PF3D7_0912000, Uncharacterized protein, Plasmodium falciparum [Q8I332]

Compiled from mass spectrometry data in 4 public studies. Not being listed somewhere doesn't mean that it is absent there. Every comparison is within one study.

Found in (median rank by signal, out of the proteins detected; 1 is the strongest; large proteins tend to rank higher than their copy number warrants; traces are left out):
- cultured cells [rank 2300 of 3500 (1 study)]
- asexual blood stage (Plasmodium falciparum with Homo sapiens) [rank 4000 of 5900 (1 study)]

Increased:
- GD1 knockout vs wild type, day 3 [Plasmodium falciparum gametocytes in cultured human red blood cells]: 2-fold (n=5)
- GD1 knockout vs wild type, day 5 [Plasmodium falciparum gametocytes in cultured human red blood cells]: 1.6-fold (n=5)

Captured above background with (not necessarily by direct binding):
- PF3D7_0306100-GFP pull-down vs control beads [GFP-trap pull-downs from nuclear extract of mixed-stage asexual Plasmodium falciparum 3D7 parasites]: 2.5-fold (n=4)